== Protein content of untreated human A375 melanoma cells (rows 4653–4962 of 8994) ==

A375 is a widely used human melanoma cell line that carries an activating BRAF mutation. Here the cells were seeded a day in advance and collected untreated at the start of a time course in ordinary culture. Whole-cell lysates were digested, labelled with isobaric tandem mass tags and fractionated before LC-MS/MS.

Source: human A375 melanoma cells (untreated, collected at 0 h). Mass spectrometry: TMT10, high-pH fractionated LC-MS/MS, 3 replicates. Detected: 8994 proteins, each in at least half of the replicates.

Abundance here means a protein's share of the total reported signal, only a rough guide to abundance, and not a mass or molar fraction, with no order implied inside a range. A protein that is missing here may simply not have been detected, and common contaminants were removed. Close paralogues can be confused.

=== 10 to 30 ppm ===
ABCC2 – ATP-binding cassette sub-family C member 2
ABHD16A – Phosphatidylserine lipase ABHD16A
ABI1 – Abl interactor 1
ADA – Adenosine deaminase
AFG1L – AFG1-like ATPase
AKNA – Microtubule organization protein AKNA
AKT1S1 – Proline-rich AKT1 substrate 1
ALDH5A1 – Succinate-semialdehyde dehydrogenase, mitochondrial
ANKRD40 – Ankyrin repeat domain-containing protein 40
ANKRD54 – Ankyrin repeat domain-containing protein 54
AP1M2 – AP-1 complex subunit mu-2
AP3M2 – AP-3 complex subunit mu-2
AP4E1 – AP-4 complex subunit epsilon-1
APLP2 – Amyloid beta precursor like protein 2
APOBEC3B – DNA dC->dU-editing enzyme APOBEC-3B
APOOL – MICOS complex subunit MIC27
ARAF – Serine/threonine-protein kinase A-Raf
ARHGEF40 – Rho guanine nucleotide exchange factor 40
ARL6IP4 – ADP-ribosylation factor-like protein 6-interacting protein 4
ARMH3 – Armadillo-like helical domain-containing protein 3
ARRB1 – Beta-arrestin-1
ASAH1 – Acid ceramidase
ASMTL – Probable bifunctional dTTP/UTP pyrophosphatase/methyltransferase protein
ASS1 – Argininosuccinate synthase
ATF7 – Cyclic AMP-dependent transcription factor ATF-7
ATP13A3 – Polyamine-transporting ATPase 13A3
ATP2B3 – Plasma membrane calcium-transporting ATPase 3
ATRN – Attractin
AXL – Tyrosine-protein kinase receptor UFO
B9D1 – B9 domain-containing protein 1
BAG5 – BAG family molecular chaperone regulator 5
BLOC1S2 – Biogenesis of lysosome-related organelles complex 1 subunit 2
BRCA1 – Breast cancer type 1 susceptibility protein
BSDC1 – BSD domain-containing protein 1
BUB1 – Mitotic checkpoint serine/threonine-protein kinase BUB1
C5orf24 – UPF0461 protein C5orf24
CAMK2G – Calcium/calmodulin-dependent protein kinase type II subunit gamma
CBR3 – Carbonyl reductase [NADPH] 3
CCDC134 – Coiled-coil domain-containing protein 134
CCDC90B – Coiled-coil domain-containing protein 90B, mitochondrial
CCP110 – Centriolar coiled-coil protein of 110 kDa
CDC42BPG – Serine/threonine-protein kinase MRCK gamma
CDCA7L – Cell division cycle-associated 7-like protein
CDIPT – CDP-diacylglycerol--inositol 3-phosphatidyltransferase
CDKN2C – Cyclin-dependent kinase 4 inhibitor C
CEP41 – Centrosomal protein of 41 kDa
CFAP36 – Cilia- and flagella-associated protein 36
CIAO3 – Cytosolic iron-sulfur assembly component 3
CINP – Cyclin-dependent kinase 2-interacting protein
CKS2 – Cyclin-dependent kinases regulatory subunit 2
CLN5 – Bis(monoacylglycero)phosphate synthase CLN5
COPS7B – COP9 signalosome complex subunit 7b
CORO2B – Coronin-2B
COX14 – Cytochrome c oxidase assembly protein COX14
COX15 – Heme A synthase COX15
CUTA – Protein CutA
CUTC – Copper homeostasis protein cutC homolog
DAAM1 – Disheveled-associated activator of morphogenesis 1
DAXX – Death domain-associated protein 6
DCTN5 – Dynactin subunit 5
DCTN6 – Dynactin subunit 6
DEF6 – Differentially expressed in FDCP 6 homolog
DENND10/DENND10P1 – DENN domain-containing protein 10
DENND1A – DENN domain-containing protein 1A
DGLUCY – D-glutamate cyclase, mitochondrial
DHRS7 – Dehydrogenase/reductase SDR family member 7
DHRS7B – Dehydrogenase/reductase SDR family member 7B
DNAJC15 – DnaJ homolog subfamily C member 15
DOCK9 – Dedicator of cytokinesis protein 9
DPAGT1 – UDP-N-acetylglucosamine--dolichyl-phosphate N-acetylglucosaminephosphotransferase
DYRK1A – Dual specificity tyrosine-phosphorylation-regulated kinase 1A
EAPP – E2F-associated phosphoprotein
ELMO2 – Engulfment and cell motility protein 2
EPN2 – Epsin-2
ERCC1 – DNA excision repair protein ERCC-1
ERF – ETS domain-containing transcription factor ERF
ESS2 – Splicing factor ESS-2 homolog
FAM162A – Protein FAM162A
FAM169A – Soluble lamin-associated protein of 75 kDa
FAM210A – Protein FAM210A
FBXO11 – F-box only protein 11
FKBP2 – Peptidyl-prolyl cis-trans isomerase FKBP2
FRMD5 – FERM domain-containing protein 5
FUT8 – Alpha-(1,6)-fucosyltransferase
GADD45GIP1 – Large ribosomal subunit protein mL64
GAS7 – Growth arrest-specific protein 7
GBP1 – Guanylate-binding protein 1
GCAT – 2-amino-3-ketobutyrate coenzyme A ligase, mitochondrial
GFER – FAD-linked sulfhydryl oxidase ALR
GHDC – GH3 domain-containing protein
GINS2 – DNA replication complex GINS protein PSF2
GINS4 – DNA replication complex GINS protein SLD5
GNAI1 – Guanine nucleotide-binding protein G(i) subunit alpha-1
GNAI3 – Guanine nucleotide-binding protein G(i) subunit alpha-3
GNPNAT1 – Glucosamine 6-phosphate N-acetyltransferase
GPN1 – GPN-loop GTPase 1
GSDME – Gasdermin-E
GTF2H2 – General transcription factor IIH subunit 2
HAUS1 – HAUS augmin-like complex subunit 1
HAUS3 – HAUS augmin-like complex subunit 3
HELZ2 – 3'-5' exoribonuclease HELZ2
HERC5 – E3 ISG15--protein ligase HERC5
HIRA – Protein HIRA
HMG20B – SWI/SNF-related matrix-associated actin-dependent regulator of chromatin subfamily E member 1-related
HMGCL – Hydroxymethylglutaryl-CoA lyase, mitochondrial
HMGN4 – High mobility group nucleosome-binding domain-containing protein 4
HS1BP3 – HCLS1-binding protein 3
IBA57 – Iron-sulfur cluster assembly factor IBA57, mitochondrial
IFI30 – Gamma-interferon-inducible lysosomal thiol reductase
ING1 – Inhibitor of growth protein 1
IP6K1 – Inositol hexakisphosphate kinase 1
IRAK4 – Interleukin-1 receptor-associated kinase 4
ISCU – Iron-sulfur cluster assembly enzyme ISCU
JMY – Junction-mediating and -regulatory protein
KAT8 – Histone acetyltransferase KAT8
KATNAL1 – Katanin p60 ATPase-containing subunit A-like 1
KCTD9 – BTB/POZ domain-containing protein KCTD9
KDM5B – Lysine-specific demethylase 5B
KIF18B – Kinesin-like protein KIF18B
KLHL9 – Kelch-like protein 9
LETMD1 – LETM1 domain-containing protein 1
LLGL2 – LLGL scribble cell polarity complex component 2
LLPH – Protein LLP homolog
LNPK – Endoplasmic reticulum junction formation protein lunapark
LRCH1 – Leucine-rich repeat and calponin homology domain-containing protein 1
LRRC42 – Leucine-rich repeat-containing protein 42
LSR – Lipolysis-stimulated lipoprotein receptor
LZTS2 – Leucine zipper putative tumor suppressor 2
MACO1 – Macoilin
MAGEA3 – Melanoma-associated antigen 3
MAGI1 – Membrane-associated guanylate kinase, WW and PDZ domain-containing protein 1
MAN1A2 – Mannosyl-oligosaccharide 1,2-alpha-mannosidase IB
MAP2 – Microtubule-associated protein 2
MAP3K20 – Mitogen-activated protein kinase kinase kinase 20
MARCHF5 – E3 ubiquitin-protein ligase MARCHF5
MAU2 – MAU2 chromatid cohesion factor homolog
MAZ – Myc-associated zinc finger protein
MBD2 – Methyl-CpG-binding domain protein 2
MBD4 – Methyl-CpG-binding domain protein 4
MCC – Colorectal mutant cancer protein
MED30 – Mediator of RNA polymerase II transcription subunit 30
MGMT – Methylated-DNA--protein-cysteine methyltransferase
MINK1 – Misshapen-like kinase 1
MISP – Mitotic interactor and substrate of PLK1
MRPL14 – Large ribosomal subunit protein uL14m
MRPL17 – Large ribosomal subunit protein bL17m
MRPL22 – Large ribosomal subunit protein uL22m
MRPL50 – Large ribosomal subunit protein mL50
MRPL57 – Large ribosomal subunit protein mL63
MRPS10 – Small ribosomal subunit protein uS10m
MRPS18B – Small ribosomal subunit protein mS40
MTHFS – 5-formyltetrahydrofolate cyclo-ligase
MTM1 – Myotubularin
MTMR12 – Myotubularin-related protein 12
MTMR9 – Myotubularin-related protein 9
MYEF2 – Myelin expression factor 2
MYSM1 – Deubiquitinase MYSM1
NAA40 – N-alpha-acetyltransferase 40
NAPRT – Nicotinate phosphoribosyltransferase
NDUFAF3 – NADH dehydrogenase [ubiquinone] 1 alpha subcomplex assembly factor 3
NDUFB5 – NADH dehydrogenase [ubiquinone] 1 beta subcomplex subunit 5, mitochondrial
NDUFS4 – NADH dehydrogenase [ubiquinone] iron-sulfur protein 4, mitochondrial
NGFR – Tumor necrosis factor receptor superfamily member 16
NGRN – Neugrin
NHEJ1 – Non-homologous end-joining factor 1
NOCT – Nocturnin
NOS1AP – Carboxyl-terminal PDZ ligand of neuronal nitric oxide synthase protein
NPC1 – NPC intracellular cholesterol transporter 1
NR2F6 – Nuclear receptor subfamily 2 group F member 6
NRBF2 – Nuclear receptor-binding factor 2
NRP1 – Neuropilin-1
NSMCE1 – Non-structural maintenance of chromosomes element 1 homolog
NUFIP1 – FMR1-interacting protein NUFIP1
ODC1 – Ornithine decarboxylase
OTUD5 – OTU domain-containing protein 5
PAAT – ATPase PAAT
PARP12 – Protein mono-ADP-ribosyltransferase PARP12
PCBD2 – Pterin-4-alpha-carbinolamine dehydratase 2
PCDHGC3 – Protocadherin gamma-C3
PDK3 – [Pyruvate dehydrogenase (acetyl-transferring)] kinase isozyme 3, mitochondrial
PDRG1 – p53 and DNA damage-regulated protein 1
PFKFB2 – 6-phosphofructo-2-kinase/fructose-2,6-bisphosphatase 2
PGGT1B – Geranylgeranyl transferase type-1 subunit beta
PGRMC2 – Membrane-associated progesterone receptor component 2
PHF10 – PHD finger protein 10
PI4K2B – Phosphatidylinositol 4-kinase type 2-beta
PIGU – GPI-anchor transamidase component PIGU
POFUT2 – GDP-fucose protein O-fucosyltransferase 2
POMK – Protein O-mannose kinase
PPP2R3A – Serine/threonine-protein phosphatase 2A regulatory subunit B'' subunit alpha
PPP2R5A – Serine/threonine-protein phosphatase 2A 56 kDa regulatory subunit alpha isoform
PRKAR2B – cAMP-dependent protein kinase type II-beta regulatory subunit
PRPF18 – Pre-mRNA-splicing factor 18
PTGR1 – Prostaglandin reductase 1
PTPN9 – Tyrosine-protein phosphatase non-receptor type 9
PTPRJ – Receptor-type tyrosine-protein phosphatase eta
PVR – Poliovirus receptor
RAB29 – Ras-related protein Rab-7L1
RAB43 – Ras-related protein Rab-43
RAD1 – Cell cycle checkpoint protein RAD1
RAD54L2 – Helicase ARIP4
RAMAC – RNA guanine-N7 methyltransferase activating subunit
RANBP10 – Ran-binding protein 10
RAP2C – Ras-related protein Rap-2c
RBMXL1 – RNA binding motif protein, X-linked-like-1
RC3H1 – Roquin-1
RDH13 – Retinol dehydrogenase 13
REL – Proto-oncogene c-Rel
RELL1 – RELT-like protein 1
RFX5 – DNA-binding protein RFX5
RIDA – 2-iminobutanoate/2-iminopropanoate deaminase
RLF – Zinc finger protein Rlf
RMND5A – E3 ubiquitin-protein transferase RMND5A
RPE – Ribulose-phosphate 3-epimerase
RPP40 – Ribonuclease P protein subunit p40
RPS6KC1 – Ribosomal protein S6 kinase delta-1
RRAS – Ras-related protein R-Ras
RRM2B – Ribonucleoside-diphosphate reductase subunit M2 B
RSRC1 – Serine/Arginine-related protein 53
RSRC2 – Arginine/serine-rich coiled-coil protein 2
SASH1 – SAM and SH3 domain-containing protein 1
SCAMP1 – Secretory carrier-associated membrane protein 1
SCLY – Selenocysteine lyase
SCML2 – Sex comb on midleg-like protein 2
SEMA4C – Semaphorin-4C
SETD7 – Histone-lysine N-methyltransferase SETD7
SIRT6 – NAD-dependent protein deacylase sirtuin-6
SKA1 – SKA complex subunit 1
SLC25A25 – Mitochondrial adenyl nucleotide antiporter SLC25A25
SLC39A10 – Zinc transporter ZIP10
SLC44A1 – Choline transporter-like protein 1
SLC44A2 – Choline transporter-like protein 2
SLC6A15 – Sodium-dependent neutral amino acid transporter B(0)AT2
SLC7A11 – Cystine/glutamate transporter
SMAD5 – Mothers against decapentaplegic homolog 5
SNRPD1 – Small nuclear ribonucleoprotein Sm D1
SORBS3 – Vinexin
SORT1 – Sortilin
SPC24 – Kinetochore protein Spc24
SPG11 – Spatacsin
SPPL2A – Signal peptide peptidase-like 2A
SPRYD7 – SPRY domain-containing protein 7
SQOR – Sulfide:quinone oxidoreductase, mitochondrial
SSNA1 – Microtubule nucleation factor SSNA1
ST14 – Suppressor of tumorigenicity 14 protein
ST3GAL4 – CMP-N-acetylneuraminate-beta-galactosamide-alpha-2,3-sialyltransferase 4
STX6 – Syntaxin-6
STXBP4 – Syntaxin-binding protein 4
SUOX – Sulfite oxidase, mitochondrial
SYNGR2 – Synaptogyrin-2
SYNPO – Synaptopodin
TAF10 – Transcription initiation factor TFIID subunit 10
TAF1C – TATA box-binding protein-associated factor RNA polymerase I subunit C
TAOK3 – Serine/threonine-protein kinase TAO3
TAX1BP3 – Tax1-binding protein 3
TBC1D22A – TBC1 domain family member 22A
TBC1D2B – TBC1 domain family member 2B
TBX3 – T-box transcription factor TBX3
THEM6 – Protein THEM6
TIMM21 – Mitochondrial import inner membrane translocase subunit Tim21
TIMM9 – Mitochondrial import inner membrane translocase subunit Tim9
TLE1 – Transducin-like enhancer protein 1
TMEM115 – Transmembrane protein 115
TMEM230 – Transmembrane protein 230
TMT1B – Thiol S-methyltransferase TMT1B
TPP1 – Tripeptidyl-peptidase 1
TRAF6 – TNF receptor-associated factor 6
TRIM44 – Tripartite motif-containing protein 44
TRIM65 – E3 ubiquitin-protein ligase TRIM65
TRIT1 – tRNA dimethylallyltransferase
TRPS1 – Zinc finger transcription factor Trps1
TSC22D1 – TSC22 domain family protein 1
TSEN2 – tRNA-splicing endonuclease subunit Sen2
TST – Thiosulfate sulfurtransferase
TTC12 – Tetratricopeptide repeat protein 12
TTC19 – Tetratricopeptide repeat protein 19, mitochondrial
TTC5 – Tetratricopeptide repeat protein 5
TUBB2A – Tubulin beta-2A chain
TXNL4B – Thioredoxin-like protein 4B
TYW3 – tRNA wybutosine-synthesizing protein 3 homolog
UBAC1 – Ubiquitin-associated domain-containing protein 1
UBAP1 – Ubiquitin-associated protein 1
UBE2E1 – Ubiquitin-conjugating enzyme E2 E1
UBE2E3/UBE2E2 – Ubiquitin-conjugating enzyme E2 E3
UBE2L6 – Ubiquitin/ISG15-conjugating enzyme E2 L6
UBQLN2 – Ubiquilin-2
UBXN6 – UBX domain-containing protein 6
UEVLD – Ubiquitin-conjugating enzyme E2 variant 3
UNK – RING finger protein unkempt homolog
UQCC2 – Ubiquinol-cytochrome c reductase complex assembly factor 2
UXS1 – UDP-glucuronic acid decarboxylase 1
VMP1 – Vacuole membrane protein 1
VPS13B – Intermembrane lipid transfer protein VPS13B
VPS72 – Vacuolar protein sorting-associated protein 72 homolog
WDFY1 – WD repeat and FYVE domain-containing protein 1
WDR13 – WD repeat-containing protein 13
WDR19 – WD repeat-containing protein 19
WDR45B – WD repeat domain phosphoinositide-interacting protein 3
WNK4 – Serine/threonine-protein kinase WNK4
WRN – Bifunctional 3'-5' exonuclease/ATP-dependent helicase WRN
YIPF3 – Protein YIPF3
ZBTB38 – Zinc finger and BTB domain-containing protein 38
ZDBF2 – DBF4-type zinc finger-containing protein 2
ZFAND6 – AN1-type zinc finger protein 6
ZFPL1 – Zinc finger protein-like 1
ZMIZ1 – Zinc finger MIZ domain-containing protein 1
ZNF143 – Zinc finger protein 143
ZNF280C – Zinc finger protein 280C
ZNF280D – Zinc finger protein 280D
ZNF800 – Zinc finger protein 800